PA0891, Succinylglutamate desuccinylase/Aspartoacylase catalytic domain-containing protein in Pseudomonas aeruginosa [G3XCZ4]

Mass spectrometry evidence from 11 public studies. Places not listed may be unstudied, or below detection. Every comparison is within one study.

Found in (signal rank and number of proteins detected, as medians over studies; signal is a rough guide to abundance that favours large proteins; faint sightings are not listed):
• cultured cells | no. 1000 of 2800 (9 studies, middle half 900 to 1200)
• cultured cells (Pseudomonas aeruginosa with Pseudomonas phage phiKZ) | no. 1200 of 3000 (2 studies, 1200 to 1300)
• cultured cells (Pseudomonas aeruginosa with Pseudomonas phage WCHPA-P1) | no. 1400 of 3400 (1 study)
• intracellular in epithelial cells (Pseudomonas aeruginosa with Homo sapiens) | no. 2200 of 4200 (1 study)